Title: AIFM1, Apoptosis inducing factor mitochondria associated 1 in Equus caballus

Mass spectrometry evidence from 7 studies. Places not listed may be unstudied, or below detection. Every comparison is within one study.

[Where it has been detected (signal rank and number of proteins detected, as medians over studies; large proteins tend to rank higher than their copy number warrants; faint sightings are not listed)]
right ventricle | no. 48 of 4600 (1 study)
left ventricle | no. 180 of 3600 (2 studies, 46 to 320)
left atrium | no. 170 of 3100 (3 studies, 52 to 390)
right atrium | no. 220 of 3900 (2 studies, 49 to 400)
common digital extensor tendon | no. 570 of 3800 (1 study)
superficial digital flexor tendon | no. 770 of 4600 (1 study)
yolk sac fluid | no. 290 of 660 (1 study)
deep digital flexor tendon | no. 750 of 3900 (1 study)
articular cartilage | no. 1100 of 3000 (1 study)
myofibroblasts | no. 1900 of 3200 (1 study)